TRE1 (Trehalase) in Arabidopsis thaliana

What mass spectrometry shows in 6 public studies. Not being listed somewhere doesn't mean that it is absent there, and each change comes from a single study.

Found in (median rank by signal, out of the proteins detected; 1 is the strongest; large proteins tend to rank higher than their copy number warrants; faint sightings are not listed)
* seed | rank 2800 of 7800 (1 study)
* leaf | rank 2300 of 4300 (1 study)
* seedling | rank 4100 of 6100 (1 study)

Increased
* Albugo candida Nc2 infection (10 days) vs uninfected, in apoplastic fluid from leaves of Arabidopsis thaliana: 3.6× (n=3)
* imbibed (48 h) vs after-ripened seeds, monosomal fraction, in seeds of Arabidopsis thaliana accession Cvi-0: 2.2× (n=3)
* Cvi-0 vs Col-0, imbibed seeds, monosomal fraction, in seeds of Arabidopsis thaliana accession Cvi-0 vs seeds of Arabidopsis thaliana accession Col-0: 6.6× (n=3)
* carbon starvation vs control with carbon, in Arabidopsis thaliana Col-0 plants: 7.9× (n=4)
* carbon starvation vs control with carbon, in atg5 knockout, in Arabidopsis thaliana plants: quantified only in atg5 carbon starvation (n=4)
* carbon starvation vs control with carbon, in atg7 knockout, in Arabidopsis thaliana plants: 4.3× (n=4)

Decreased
* nitrogen starvation vs control with nitrogen, in atg5 knockout, in Arabidopsis thaliana plants: 4.5× (n=4)
* nitrogen starvation vs control with nitrogen, in atg7 knockout, in Arabidopsis thaliana plants: 4.3× (n=4)